# Sus scrofa PGAP1, GPI inositol-deacylase [A0A5G2QV34]

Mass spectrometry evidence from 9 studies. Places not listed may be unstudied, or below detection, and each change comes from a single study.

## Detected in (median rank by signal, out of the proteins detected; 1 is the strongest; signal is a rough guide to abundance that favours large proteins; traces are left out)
- anterior pituitary cells | no. 1100 of 6400 (1 study)
- artery | no. 680 of 2100 (1 study)
- caudate nucleus | no. 1600 of 5100 (1 study)
- granulosa cells | no. 1500 of 3100 (1 study)
- cecum | no. 2200 of 3500 (1 study)
- pancreatic ductal organoids | no. 3900 of 8300 (1 study)
- lung | no. 3600 of 6100 (1 study)
- pancreas | no. 4000 of 6900 (1 study)
- pituitary gland | no. 4400 of 6400 (1 study)